== Rattus norvegicus Tbce, Tubulin-specific chaperone E ==

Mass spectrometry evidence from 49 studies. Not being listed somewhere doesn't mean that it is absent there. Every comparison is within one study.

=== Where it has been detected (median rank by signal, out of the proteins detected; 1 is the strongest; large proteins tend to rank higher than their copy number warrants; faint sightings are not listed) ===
• lateral septum; #890 of 3800 (1 study)
• PC12 cells; #880 of 2900 (2 studies, 480 to 1300)
• primitive heart tube; #1700 of 7100 (1 study)
• INS-1 832/13 cells; #1100 of 3200 (1 study)
• heart primordium; #1700 of 7200 (1 study)
• neurointermediate lobe of pituitary; #1800 of 7400 (2 studies, 1300 to 2200)
• INS-1E cells; #2500 of 10000 (1 study)
• trigeminal ganglion; #1800 of 4800 (1 study)
• spinal cord; #1900 of 5500 (4 studies, 790 to 4300)
• cortical neurons; #1800 of 4700 (1 study)
• cardiomyocytes; #1800 of 4200 (2 studies, 1600 to 2100)
• kidney; #2600 of 7600 (2 studies, 2000 to 3300)
• hippocampus; #2300 of 5600 (5 studies, 1400 to 2600)
• nucleus accumbens; #2400 of 5900 (2 studies, 1900 to 3000)
• medial amygdala; #2100 of 4500 (1 study)
• cultured neuronal cells; #2600 of 6300 (1 study)
• right atrium; #2500 of 5700 (1 study)
• cerebellar white matter; #2400 of 4900 (1 study)
• left atrium; #2600 of 5600 (1 study)
• thymus; #2200 of 3800 (1 study)
• INS-1 cells; #2600 of 5000 (1 study)
• prostate; #2300 of 3900 (1 study)
• left ventricle; #2700 of 5400 (1 study)
• right ventricle; #2700 of 5300 (1 study)
• heart; #2800 of 5500 (4 studies, 1900 to 3300)
• brain; #2200 of 3300 (3 studies, 2000 to 4200)
• cerebellum molecular layer; #2800 of 5100 (1 study)
• medial prefrontal cortex; #2700 of 4500 (1 study)
• cerebral cortex; #2600 of 3900 (1 study)
• liver; #2800 of 4600 (3 studies, 1000 to 3000)
• lung; #3700 of 7600 (2 studies, 3600 to 3800)
• frontal cortex; #3200 of 5800 (2 studies, 3000 to 3400)
• NR8383 cells; #3400 of 6000 (1 study)
• testis; #3500 of 5600 (1 study)
• submandibular gland; #3200 of 4700 (1 study)
• bone marrow mesenchymal stromal cells; #4200 of 7300 (1 study)
• kidney tubules; #4100 of 5900 (1 study)

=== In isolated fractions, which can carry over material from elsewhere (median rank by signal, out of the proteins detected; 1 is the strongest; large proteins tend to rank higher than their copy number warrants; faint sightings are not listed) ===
• INS-1E cells, cytoplasm; #1200 of 6800 (1 study)

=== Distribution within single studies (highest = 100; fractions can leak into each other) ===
• fractions of INS-1E cells: cytoplasm 100, whole 31, nucleus 2, membranes 2

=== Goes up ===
• membrane-enriched fraction of rat L6 myoblast cell line differentiated into myotubes | 3 days of differentiation vs undifferentiated myoblasts | 1.3x (n=3)
• membrane-enriched fraction of rat L6 myoblast cell line differentiated into myotubes | 7-day myotubes vs undifferentiated myoblasts | 1.6x (n=3)
• rat PC12 cells (total cell lysate) | ATG5 knockout vs wild type | 3.5x (n=3)

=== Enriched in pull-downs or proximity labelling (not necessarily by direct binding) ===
• anti-AKAP2 immunoprecipitations from primary rat cardiac fibroblasts | AKAP2 immunoprecipitation vs control IgG | quantified only in AKAP2 IP (n=3)

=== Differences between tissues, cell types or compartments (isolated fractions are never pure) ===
• Rattus norvegicus INS-1E cells | cytoplasm vs total lysate | 2.4x higher (n=3)
• Rattus norvegicus INS-1E cells | membrane fraction vs total lysate | 16x lower (n=3)
• Rattus norvegicus INS-1E cells | nucleus vs total lysate | 14x lower (n=3)